Deoxyribose-phosphate aldolase (SCO4914), Streptomyces coelicolor

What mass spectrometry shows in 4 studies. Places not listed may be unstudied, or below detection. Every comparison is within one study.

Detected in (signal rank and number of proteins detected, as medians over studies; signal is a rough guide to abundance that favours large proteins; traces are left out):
cultured cells | no. 950 of 2000 (3 studies, 630 to 1100)

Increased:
tetracycline (0.25 µg/ml, 2 h) vs untreated, in wild type [70S ribosome fractions from wild-type Streptomyces coelicolor A3(2) cells]: 1.8x (n=4)
atrA overexpression vs empty vector, both in scbA deletion strain, 27 h [Streptomyces coelicolor A3(2) scbA deletion strains grown on solid 79NG medium]: 3.4x (n=3)